## Tmem38a – Trimeric intracellular cation channel type A, Mus musculus

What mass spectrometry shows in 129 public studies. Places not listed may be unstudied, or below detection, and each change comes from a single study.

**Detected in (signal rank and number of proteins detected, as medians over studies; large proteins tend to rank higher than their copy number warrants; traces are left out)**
  quadriceps muscle — #190 of 3100 (3 studies, 160 to 640)
  triceps brachii muscle — #180 of 2000 (1 study)
  extensor digitorum longus muscle — #260 of 3400 (2 studies, 110 to 420)
  gastrocnemius muscle — #250 of 2700 (7 studies, 170 to 690)
  soleus muscle — #320 of 4200 (7 studies, 180 to 830)
  muscle — #360 of 3500 (3 studies, 360 to 1200)
  skeletal muscle fibers — #250 of 1500 (3 studies, 190 to 310)
  skeletal muscle — #370 of 2800 (15 studies, middle half 240 to 530)
  tibialis anterior muscle — #370 of 1900 (4 studies, 130 to 650)
  rectus femoris muscle — #490 of 2700 (1 study)
  lacrimal gland — #420 of 1500 (1 study)
  cardiomyocytes — #470 of 1800 (3 studies, 440 to 4100)
  left ventricle — #1200 of 4800 (5 studies, 1000 to 1700)
  cultured hippocampal neurons — #1200 of 4400 (1 study)
  right ventricle — #1300 of 4900 (3 studies, 1200 to 1700)
  heart — #1300 of 4200 (26 studies, middle half 1100 to 1800)
  aortic root — #990 of 2400 (1 study)
  heart left ventricle — #1300 of 3900 (4 studies, 410 to 2500)
  heart infarct border zone — #1100 of 2900 (1 study)
  flexor digitorum brevis muscle — #860 of 1700 (1 study)
  mixed forebrain culture — #1300 of 3300 (1 study)
  diaphragm — #1800 of 6100 (1 study)
  forebrain excitatory neurons — #1800 of 4700 (1 study)
  left atrium — #2100 of 5300 (2 studies, 1200 to 3000)
  C2C12 myotubes — #2100 of 5300 (2 studies, 1900 to 2400)
  muscle-tendon junction — #1900 of 3400 (1 study)
  cerebellum — #2900 of 7000 (2 studies, 2500 to 3200)
  cerebral cortex — #3000 of 7100 (4 studies, 1700 to 5900)
  right atrium — #2600 of 5500 (2 studies, 1600 to 3700)
  retina — #3200 of 7300 (3 studies, 2700 to 4500)
  back skin — #2300 of 3600 (1 study)
  dorsal root ganglion — #3700 of 8800 (2 studies, 3600 to 3800)
  muscle stem cells — #3000 of 5900 (2 studies, 2300 to 3700)
  corpus callosum — #2700 of 4500 (1 study)
  hippocampus — #3200 of 6300 (10 studies, middle half 2600 to 3500)
  prefrontal cortex — #3000 of 5100 (1 study)
  sciatic nerve — #3400 of 6700 (2 studies, 3000 to 3800)
  cortex — #3500 of 6700 (1 study)
  brain — #3700 of 6900 (9 studies, middle half 3600 to 4600)
  brown adipose tissue — #3200 of 5200 (2 studies, 2400 to 4000)
  primary neurons — #4500 of 9200 (1 study)
  thalamus — #4600 of 8800 (1 study)
  striatum — #4500 of 7800 (1 study)
  thoracic aorta — #4700 of 7900 (1 study)
  brain endothelial cells — #4500 of 7200 (1 study)

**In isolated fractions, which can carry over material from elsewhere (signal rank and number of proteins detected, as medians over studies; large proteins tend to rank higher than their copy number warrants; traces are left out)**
  skeletal muscle, soluble fraction — #160 of 3100 (1 study)
  skeletal muscle, integral membranes — #150 of 1100 (1 study)
  skeletal muscle, insoluble fraction — #190 of 1800 (1 study)
  skeletal muscle, myofibrillar fraction — #300 of 1100 (1 study)
  gastrocnemius muscle, soluble fraction — #620 of 4300 (1 study)

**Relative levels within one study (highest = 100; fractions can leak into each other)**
  skeletal muscle 100, heart 18, brain 6, bone marrow 6
  dorsal root ganglion 100, sciatic nerve 73, dorsal spinal cord 34

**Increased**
  brain of C57BL/6J mice; 4 weeks vs 1 week of age: 2.8× (n=9)

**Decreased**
  C2C12 mouse myotubes; T-cadherin siRNA vs control siRNA: 1.6× (n=4)
  gastrocnemius muscle of adult male mice; COX10 knockout vs wild type: 2.5× (n=3)
  heart tissue of mice; heterozygous Chchd10 mutant knock-in vs wild type: 2.7× (n=4)
  NP-40 soluble fraction of left ventricles of 14-17 week old mice; Rbm20 P635L knock-in vs wild type: 2× (n=6)
  NP-40 soluble fraction of left ventricles of 14-17 week old mice; Rbm20 R636Q knock-in vs wild type: 1.8× (n=6)
  right ventricle of mice; Pkp2 conditional knockout vs control: 1.5× (n=5)
  back skin of adult mice; imiquimod with vehicle gel vs vehicle gel only: 1.7× (n=6)

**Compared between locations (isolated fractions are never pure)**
  Mus musculus; dorsal spinal cord vs dorsal root ganglia: 2.7× lower (n=6)
  heart tissue of mice; right atrium vs right ventricle: 3.1× lower (n=3)
  myosin-heavy-chain-immunolabeled, laser-microdissected skeletal muscle fibers from soleus and tibialis anterior of wild-type mice; type IIb vs type I fibers: 3.5× higher (n=15)
  myosin-heavy-chain-immunolabeled, laser-microdissected skeletal muscle fibers from soleus and tibialis anterior of wild-type mice; type IIx vs type I fibers: 1.9× higher (n=13)
  myosin-heavy-chain-immunolabeled, laser-microdissected skeletal muscle fibers from soleus and tibialis anterior of wild-type mice; type IIx vs type IIb fibers: 1.7× lower (n=13)

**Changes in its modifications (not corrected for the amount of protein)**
  S289 phosphorylation (Q3TMP8): cultured hippocampal neurons from mouse embryos (DIV21); high KCl (56 mM, 5 min) vs low KCl (5.6 mM, 5 min): 2.8× higher (n=4)
  S289 phosphorylation (Q3TMP8): hippocampus of 4-week-old mice; TrkC D240A;D242A knock-in vs wild type: 1.5× lower (n=4)